## NAD(P)-binding Rossmann-fold superfamily protein (At5g15910), Arabidopsis thaliana

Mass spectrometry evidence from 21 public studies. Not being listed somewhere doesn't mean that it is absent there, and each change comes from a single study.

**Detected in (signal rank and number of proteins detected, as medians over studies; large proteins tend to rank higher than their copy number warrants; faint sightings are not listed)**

seed — no. 1700 of 7800 (1 study)
leaf — no. 1600 of 4000 (2 studies, 790 to 2300)
mature pollen — no. 2100 of 3700 (1 study)
shoot — no. 2800 of 6000 (3 studies, 2400 to 3900)
whole plant — no. 2700 of 5500 (4 studies, 1500 to 4400)
dry seed — no. 1900 of 2800 (1 study)
leaf epidermis (Arabidopsis thaliana with Fusarium graminearum) — no. 2300 of 3600 (1 study)
seedling — no. 2700 of 5000 (7 studies, 1800 to 3200)
root — no. 3200 of 7100 (4 studies, 1900 to 4200)

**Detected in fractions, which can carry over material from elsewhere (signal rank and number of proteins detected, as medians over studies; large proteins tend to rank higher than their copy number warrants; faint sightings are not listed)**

seed, polysomes — no. 1300 of 5300 (1 study)
seed, monosomes — no. 1500 of 6300 (1 study)

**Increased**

Cvi-0 vs Col-0, imbibed seeds, monosomal fraction — seeds of Arabidopsis thaliana accession Cvi-0 vs seeds of Arabidopsis thaliana accession Col-0 — 2.1-fold (n=3)
Cvi-0 vs Col-0, imbibed seeds, polysomal fraction — seeds of Arabidopsis thaliana accession Cvi-0 vs seeds of Arabidopsis thaliana accession Col-0 — 2.1-fold (n=3)
72 h white light vs 0 h (etiolated) — whole seedlings of Arabidopsis thaliana Col-0 grown 3 days in the dark — 1.8-fold (n=3)
96 h white light vs 0 h (etiolated) — whole seedlings of Arabidopsis thaliana Col-0 grown 3 days in the dark — 1.7-fold (n=3)

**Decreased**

carbon starvation vs control with carbon — Arabidopsis thaliana Col-0 plants — 2.2-fold (n=4)
nitrogen starvation vs control with nitrogen, in atg5 knockout — Arabidopsis thaliana plants — 1.7-fold (n=4)
carbon starvation vs control with carbon, in atg7 knockout — Arabidopsis thaliana plants — 1.7-fold (n=4)
nitrogen starvation vs control with nitrogen, in atg8 nine-gene mutant — Arabidopsis thaliana plants — 1.5-fold (n=4)